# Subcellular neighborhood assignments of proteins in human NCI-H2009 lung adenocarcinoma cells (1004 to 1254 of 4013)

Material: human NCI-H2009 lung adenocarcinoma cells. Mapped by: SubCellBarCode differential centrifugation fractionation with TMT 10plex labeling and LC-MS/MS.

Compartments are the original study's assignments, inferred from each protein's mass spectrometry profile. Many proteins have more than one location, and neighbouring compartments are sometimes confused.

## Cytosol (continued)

| gene | protein |
| --- | --- |
| ZUFSP | Zinc finger-containing ubiquitin peptidase 1 |
| ZZEF1 | Zinc finger ZZ-type and EF-hand domain-containing protein 1 |

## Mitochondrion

| symbol | protein name | note |
| --- | --- | --- |
| AARS2 | Alanine--tRNA ligase, mitochondrial |  |
| ABCB10 | ATP-binding cassette sub-family B member 10, mitochondrial |  |
| ABCB7 | Iron-sulfur clusters transporter ABCB7, mitochondrial |  |
| ABCB8 | Mitochondrial potassium channel ATP-binding subunit |  |
| ABHD11 | sn-1-specific diacylglycerol lipase ABHD11 |  |
| ABHD18 | Protein ABHD18 | UniProt gives secreted |
| ACAD10 | Acyl-CoA dehydrogenase family member 10 |  |
| ACAD8 | Isobutyryl-CoA dehydrogenase, mitochondrial |  |
| ACAD9 | Complex I assembly factor ACAD9, mitochondrial |  |
| ACADSB | Short/branched chain specific acyl-CoA dehydrogenase, mitochondrial |  |
| ACADVL | Very long-chain specific acyl-CoA dehydrogenase, mitochondrial |  |
| ACAT1 | Acetyl-CoA acetyltransferase, mitochondrial |  |
| ACOT13 | Acyl-coenzyme A thioesterase 13 |  |
| ACOT9 | Acyl-coenzyme A thioesterase 9, mitochondrial |  |
| ACSF3 | Malonate--CoA ligase ACSF3, mitochondrial |  |
| ADCK1 | AarF domain-containing protein kinase 1 |  |
| ADCK2 | Uncharacterized aarF domain-containing protein kinase 2 |  |
| ADCK5 | Uncharacterized aarF domain-containing protein kinase 5 | UniProt gives membrane |
| AFG1L | AFG1-like ATPase |  |
| AFG3L2 | Mitochondrial inner membrane m-AAA protease component AFG3L2 |  |
| AGK | Acylglycerol kinase, mitochondrial |  |
| AGMAT | Guanidino acid hydrolase, mitochondrial |  |
| AGPAT5 | 1-acyl-sn-glycerol-3-phosphate acyltransferase epsilon |  |
| AIFM1 | Apoptosis-inducing factor 1, mitochondrial |  |
| AK3 | GTP:AMP phosphotransferase AK3, mitochondrial |  |
| AK4 | Adenylate kinase 4, mitochondrial |  |
| AKAP1 | A-kinase anchor protein 1, mitochondrial |  |
| AKAP5 | A-kinase anchor protein 5 | UniProt gives postsynaptic recycling endosome membrane and cell projection |
| AKIP1 | A-kinase-interacting protein 1 | UniProt gives nucleus |
| AKNA | Microtubule organization protein AKNA | UniProt gives cytoplasm and cytoskeleton |
| ALAS1 | 5-aminolevulinate synthase, non-specific, mitochondrial |  |
| ALCAM | CD166 antigen | UniProt gives cell membrane and cell projection |
| ALDH1L2 | Mitochondrial 10-formyltetrahydrofolate dehydrogenase |  |
| ALDH2 | Aldehyde dehydrogenase, mitochondrial |  |
| ALKBH7 | Alpha-ketoglutarate-dependent dioxygenase alkB homolog 7, mitochondrial |  |
| AMOTL1 | Angiomotin-like protein 1 | UniProt gives cell junction and tight junction |
| AP2M1 | AP-2 complex subunit mu | UniProt gives cell membrane and membrane |
| APOO | MICOS complex subunit MIC26 |  |
| APOOL | MICOS complex subunit MIC27 |  |
| ARHGEF3 | Rho guanine nucleotide exchange factor 3 | UniProt gives cytoplasm |
| ARMC1 | Armadillo repeat-containing protein 1 |  |
| ARMC10 | Armadillo repeat-containing protein 10 |  |
| ARMCX1 | Armadillo repeat-containing X-linked protein 1 |  |
| ARMCX2 | Armadillo repeat-containing X-linked protein 2 |  |
| ARMCX3 | Armadillo repeat-containing X-linked protein 3 |  |
| ATAD1 | Outer mitochondrial transmembrane helix translocase |  |
| ATAD3A | ATPase family AAA domain-containing protein 3A |  |
| ATAD3B | ATPase family AAA domain-containing protein 3B |  |
| ATP2B3 | Plasma membrane calcium-transporting ATPase 3 | UniProt gives cell membrane and presynaptic cell membrane |
| ATP5B | ATP synthase subunit beta |  |
| ATP5H | ATP5H protein |  |
| ATP5J | ATP synthase peripheral stalk subunit F6, mitochondrial |  |
| ATPAF1 | ATP synthase mitochondrial F1 complex assembly factor 1 |  |
| AUH | Methylglutaconyl-CoA hydratase, mitochondrial |  |
| BAK1 | Bcl-2 homologous antagonist/killer |  |
| BCKDHB | 2-oxoisovalerate dehydrogenase subunit beta, mitochondrial |  |
| BCKDK | Branched-chain alpha-ketoacid dehydrogenase kinase |  |
| BCL2L11 | Bcl-2-like protein 11 |  |
| BCL2L13 | Bcl-2-like protein 13 |  |
| BCS1L | Mitochondrial chaperone BCS1 |  |
| BDH1 | D-beta-hydroxybutyrate dehydrogenase, mitochondrial |  |
| BNIP3 | BCL2/adenovirus E1B 19 kDa protein-interacting protein 3 |  |
| BNIP3L | BCL2/adenovirus E1B 19 kDa protein-interacting protein 3-like |  |
| BOLA3 | BolA-like protein 3 |  |
| BPHL | Serine hydrolase BPHL |  |
| BPIFA3 | BPI fold-containing family A member 3 | UniProt gives secreted |
| C1QBP | Complement component 1 Q subcomponent-binding protein, mitochondrial |  |
| C1orf159 | Uncharacterized protein C1orf159 | UniProt gives membrane |
| C1orf226 | Uncharacterized protein C1orf226 |  |
| C3orf33 | Protein C3orf33 | UniProt gives membrane and secreted |
| C5orf63 | Glutaredoxin-like protein C5orf63 |  |
| C8orf82 | UPF0598 protein C8orf82 |  |
| C9 | Complement component C9 | UniProt gives secreted and target cell membrane |
| CARD19 | Caspase recruitment domain-containing protein 19 |  |
| CCDC127 | Coiled-coil domain-containing protein 127 |  |
| CCDC15 | Coiled-coil domain-containing protein 15 | UniProt gives cytoplasm and cytoskeleton |
| CCDC151 | CCDC151 protein |  |
| CCDC34 | Coiled-coil domain-containing protein 34 | UniProt gives cell projection and cilium |
| CCDC51 | Mitochondrial potassium channel |  |
| CCDC90B | Coiled-coil domain-containing protein 90B, mitochondrial |  |
| CCNF | Cyclin-F | UniProt gives nucleus and cytoplasm |
| CCSAP | Centriole, cilia and spindle-associated protein | UniProt gives cytoplasm and cytoskeleton |
| CDH1 | Cadherin-1 | UniProt gives cell junction and adherens junction |
| CDH17 | Cadherin-17 | UniProt gives cell membrane |
| CDK5RAP1 | Mitochondrial tRNA methylthiotransferase CDK5RAP1 |  |
| CEP120 | Centrosomal protein of 120 kDa | UniProt gives cytoplasm and cytoskeleton |
| CEP128 | Centrosomal protein of 128 kDa | UniProt gives cytoplasm and cytoskeleton |
| CEP135 | Centrosomal protein of 135 kDa | UniProt gives cytoplasm and cytoskeleton |
| CEP152 | Centrosomal protein of 152 kDa | UniProt gives cytoplasm and cytoskeleton |
| CEP57 | Centrosomal protein of 57 kDa | UniProt gives nucleus and cytoplasm |
| CEP57L1 | Centrosomal protein CEP57L1 | UniProt gives cytoplasm and cytoskeleton |
| CEP63 | Centrosomal protein of 63 kDa | UniProt gives cytoplasm and cytoskeleton |
| CEP68 | Centrosomal protein of 68 kDa | UniProt gives cytoplasm and cytoskeleton |
| CEP70 | Centrosomal protein of 70 kDa | UniProt gives cytoplasm and cytoskeleton |
| CHCHD1 | Small ribosomal subunit protein mS37 |  |
| CHCHD2 | Coiled-coil-helix-coiled-coil-helix domain-containing protein 2 |  |
| CHCHD3 | MICOS complex subunit MIC19 |  |
| CHCHD6 | MICOS complex subunit MIC25 |  |
| CISD1 | CDGSH iron-sulfur domain-containing protein 1 |  |
| CLPB | Mitochondrial disaggregase |  |
| CLPP | ATP-dependent Clp protease proteolytic subunit, mitochondrial |  |
| CLPX | ATP-dependent clpX-like chaperone, mitochondrial |  |
| CMC1 | COX assembly mitochondrial protein homolog |  |
| CNRIP1 | CB1 cannabinoid receptor-interacting protein 1 |  |
| COA1 | Cytochrome c oxidase assembly factor 1 homolog |  |
| COA3 | Cytochrome c oxidase assembly factor 3 homolog, mitochondrial |  |
| COA6 | Cytochrome c oxidase assembly factor 6 homolog |  |
| COMTD1 | Catechol O-methyltransferase domain-containing protein 1 | UniProt gives membrane |
| COPS9 | COP9 signalosome complex subunit 9 | UniProt gives nucleus and cytoplasm |
| COQ10B | Coenzyme Q-binding protein COQ10 homolog B, mitochondrial |  |
| COQ2 | 4-hydroxybenzoate polyprenyltransferase, mitochondrial |  |
| COQ8A | Atypical kinase COQ8A, mitochondrial |  |
| COQ8B | Atypical kinase COQ8B, mitochondrial |  |
| COX10 | Protoheme IX farnesyltransferase, mitochondrial |  |
| COX11 | Cytochrome c oxidase assembly protein COX11, mitochondrial |  |
| COX15 | Heme A synthase COX15 |  |
| COX17 | Cytochrome c oxidase copper chaperone |  |
| COX18 | Cytochrome c oxidase assembly protein COX18, mitochondrial |  |
| COX19 | Cytochrome c oxidase assembly protein COX19 |  |
| COX20 | Cytochrome c oxidase assembly protein COX20, mitochondrial |  |
| COX4I1 | Cytochrome c oxidase subunit 4 isoform 1, mitochondrial |  |
| COX5A | Cytochrome c oxidase subunit 5A, mitochondrial |  |
| COX5B | Cytochrome c oxidase subunit 5B, mitochondrial |  |
| COX6B1 | Cytochrome c oxidase subunit 6B1 |  |
| COX6C | Cytochrome c oxidase subunit 6C |  |
| COX7A2 | Cytochrome c oxidase subunit 7A2, mitochondrial |  |
| COX7A2L | Cytochrome c oxidase subunit 7A2-like, mitochondrial |  |
| COX7B | Cytochrome c oxidase subunit 7B, mitochondrial |  |
| COX7C | Cytochrome c oxidase subunit 7C, mitochondrial |  |
| CPT1A | Carnitine O-palmitoyltransferase 1, liver isoform |  |
| CPT2 | Carnitine O-palmitoyltransferase 2, mitochondrial |  |
| CRAT | Carnitine O-acetyltransferase |  |
| CRLS1 | Cardiolipin synthase (CMP-forming) |  |
| CTNNAL1 | Alpha-catulin | UniProt gives cytoplasm and cytoskeleton |
| CYB5R1 | NADH-cytochrome b5 reductase 1 | UniProt gives membrane |
| CYC1 | Cytochrome c1, heme protein, mitochondrial |  |
| CYP24A1 | 1,25-dihydroxyvitamin D(3) 24-hydroxylase, mitochondrial |  |
| CYP27A1 | Sterol 26-hydroxylase, mitochondrial |  |
| CYP27C1 | Cytochrome P450 27C1 |  |
| D2HGDH | D-2-hydroxyglutarate dehydrogenase, mitochondrial |  |
| DARS2 | Aspartate--tRNA ligase, mitochondrial |  |
| DECR1 | 2,4-dienoyl-CoA reductase [(3E)-enoyl-CoA-producing], mitochondrial |  |
| DGUOK | Deoxyguanosine kinase, mitochondrial |  |
| DHODH | Dihydroorotate dehydrogenase (quinone), mitochondrial |  |
| DHRS2 | Dehydrogenase/reductase SDR family member 2, mitochondrial |  |
| DLD | Dihydrolipoyl dehydrogenase, mitochondrial |  |
| DLG3 | Disks large homolog 3 |  |
| DMAC2 | Distal membrane-arm assembly complex protein 2 |  |
| DMGDH | Dimethylglycine dehydrogenase, mitochondrial |  |
| DMPK | Myotonin-protein kinase |  |
| DNAH7 | Dynein axonemal heavy chain 7 | UniProt gives cytoplasm and cytoskeleton |
| DNAJA3 | DnaJ homolog subfamily A member 3, mitochondrial |  |
| DNAJC11 | DnaJ homolog subfamily C member 11 |  |
| DNAJC15 | DnaJ homolog subfamily C member 15 |  |
| DNAJC19 | Mitochondrial import inner membrane translocase subunit TIM14 |  |
| DNAJC28 | DnaJ homolog subfamily C member 28 |  |
| DNAJC30 | DnaJ homolog subfamily C member 30, mitochondrial |  |
| DNLZ | DNL-type zinc finger protein |  |
| DSC2 | Desmocollin-2 | UniProt gives cell membrane and cell junction |
| DSG2 | Desmoglein-2 | UniProt gives cell membrane and cell junction |
| EARS2 | Nondiscriminating glutamyl-tRNA synthetase EARS2, mitochondrial |  |
| ECI1 | Enoyl-CoA delta isomerase 1, mitochondrial |  |
| ECSIT | Evolutionarily conserved signaling intermediate in Toll pathway, mitochondrial |  |
| EEPD1 | Endonuclease/exonuclease/phosphatase family domain-containing protein 1 |  |
| EID2 | EP300-interacting inhibitor of differentiation 2 | UniProt gives nucleus |
| EPB41 | Protein 4.1 | UniProt gives cytoplasm and cytoskeleton |
| EPB41L1 | Band 4.1-like protein 1 | UniProt gives cytoplasm and cytoskeleton |
| EPB41L2 | Band 4.1-like protein 2 | UniProt gives cytoplasm and cytoskeleton |
| EPN3 | Epsin-3 | UniProt gives cytoplasm and perinuclear region |
| ERBIN | Erbin | UniProt gives cell junction and hemidesmosome |
| EREG | Proepiregulin | UniProt gives secreted and extracellular space |
| ETFA | Electron transfer flavoprotein subunit alpha, mitochondrial |  |
| ETFDH | Electron transfer flavoprotein-ubiquinone oxidoreductase, mitochondrial |  |
| ETFRF1 | Electron transfer flavoprotein regulatory factor 1 |  |
| ETHE1 | Persulfide dioxygenase ETHE1, mitochondrial |  |
| ETS2 | Protein C-ets-2 | UniProt gives nucleus |
| EXD2 | Exonuclease 3'-5' domain-containing protein 2 |  |
| EXOG | Nuclease EXOG, mitochondrial |  |
| FAHD1 | Oxaloacetate tautomerase FAHD1, mitochondrial |  |
| FAHD2B | Oxaloacetate tautomerase FAHD2B, mitochondrial |  |
| FAM162A | Protein FAM162A |  |
| FAM185A | Protein FAM185A |  |
| FAM210A | Protein FAM210A |  |
| FAM210B | Protein FAM210B, mitochondrial |  |
| FAM217A | Protein FAM217A |  |
| FARS2 | Phenylalanine--tRNA ligase, mitochondrial |  |
| FASTKD1 | FAST kinase domain-containing protein 1, mitochondrial |  |
| FASTKD2 | FAST kinase domain-containing protein 2, mitochondrial |  |
| FASTKD5 | FAST kinase domain-containing protein 5, mitochondrial |  |
| FAXC | Failed axon connections homolog | UniProt gives membrane |
| FBXL4 | F-box/LRR-repeat protein 4 |  |
| FDX1 | Adrenodoxin, mitochondrial |  |
| FDXR | NADPH:adrenodoxin oxidoreductase, mitochondrial |  |
| FECH | Ferrochelatase, mitochondrial |  |
| FIS1 | Mitochondrial fission 1 protein |  |
| FMO4 | Dimethylaniline monooxygenase [N-oxide-forming] 4 | UniProt gives microsome membrane and endoplasmic reticulum |
| FOXRED1 | FAD-dependent oxidoreductase domain-containing protein 1 |  |
| FOXRED2 | FAD-dependent oxidoreductase domain-containing protein 2 | UniProt gives endoplasmic reticulum |
| FRMD6 | FERM domain-containing protein 6 | UniProt gives cytoplasm and cell membrane |
| FUNDC1 | FUN14 domain-containing protein 1 |  |
| FXN | Frataxin, mitochondrial |  |
| GABRA3 | Gamma-aminobutyric acid receptor subunit alpha-3 | UniProt gives postsynaptic cell membrane and cell membrane |
| GCAT | 2-amino-3-ketobutyrate coenzyme A ligase, mitochondrial |  |
| GCSH | Glycine cleavage system H protein, mitochondrial |  |
| GDAP1 | Ganglioside-induced differentiation-associated protein 1 |  |
| GFM2 | Ribosome-releasing factor 2, mitochondrial |  |
| GHITM | Growth hormone-inducible transmembrane protein |  |
| GK | Glycerol kinase |  |
| GLRX5 | Glutaredoxin-related protein 5, mitochondrial |  |
| GLS | Glutaminase kidney isoform, mitochondrial |  |
| GNG5 | Guanine nucleotide-binding protein G(I)/G(S)/G(O) subunit gamma-5 | UniProt gives cell membrane |
| GPAM | Glycerol-3-phosphate acyltransferase 1, mitochondrial |  |
| GPD2 | Glycerol-3-phosphate dehydrogenase, mitochondrial |  |
| GRPEL1 | GrpE protein homolog 1, mitochondrial |  |
| GRPEL2 | GrpE protein homolog 2, mitochondrial |  |
| GSTK1 | Glutathione S-transferase kappa 1 | UniProt gives peroxisome |
| GTF2IRD1 | General transcription factor II-I repeat domain-containing protein 1 | UniProt gives nucleus |
| GTPBP6 | Putative GTP-binding protein 6 |  |
| GUF1 | Translation factor GUF1, mitochondrial |  |
| GULP1 | PTB domain-containing engulfment adapter protein 1 | UniProt gives cytoplasm |
| HADH | Hydroxyacyl-coenzyme A dehydrogenase, mitochondrial |  |
| HADHA | Trifunctional enzyme subunit alpha, mitochondrial |  |
| HADHB | Trifunctional enzyme subunit beta, mitochondrial |  |
| HARS2 | Histidine--tRNA ligase, mitochondrial |  |
| HAX1 | HCLS1-associated protein X-1 |  |
| HCCS | Holocytochrome c-type synthase |  |
| HDHD3 | Haloacid dehalogenase-like hydrolase domain-containing protein 3 |  |
| HDHD5 | Haloacid dehalogenase-like hydrolase domain-containing 5 |  |
| HEMK1 | MTRF1L release factor glutamine methyltransferase |  |
| HIBADH | 3-hydroxyisobutyrate dehydrogenase, mitochondrial |  |
| HINT2 | Adenosine 5'-monophosphoramidase HINT2 |  |
| HIP1 | Huntingtin-interacting protein 1 | UniProt gives cytoplasm and nucleus |
| HK1 | Hexokinase-1 |  |
| HMGCL | Hydroxymethylglutaryl-CoA lyase, mitochondrial |  |
| HPDL | 4-hydroxyphenylpyruvate dioxygenase-like protein |  |
| HRAS | GTPase HRas | UniProt gives cell membrane and Golgi |
| HSCB | Iron-sulfur cluster co-chaperone protein HscB |  |
| HSD17B10 | 3-hydroxyacyl-CoA dehydrogenase type-2 |  |
| HSD17B8 | (3R)-3-hydroxyacyl-CoA dehydrogenase |  |
| HSDL1 | Inactive hydroxysteroid dehydrogenase-like protein 1 |  |
| HSDL2 | Hydroxysteroid dehydrogenase-like protein 2 |  |
| HSPA9 | Stress-70 protein, mitochondrial |  |
| HSPD1 | 60 kDa heat shock protein, mitochondrial |  |
| HSPE1 | 10 kDa heat shock protein, mitochondrial |  |
| HYLS1 | Centriolar and ciliogenesis-associated protein HYLS1 | UniProt gives cytoplasm and cell projection |
| IBA57 | Iron-sulfur cluster assembly factor IBA57, mitochondrial |  |
| IDH2 | Isocitrate dehydrogenase [NADP], mitochondrial |  |
| IDH3B | Isocitrate dehydrogenase [NAD] subunit beta, mitochondrial |  |
| IDH3G | Isocitrate dehydrogenase [NAD] subunit gamma, mitochondrial |  |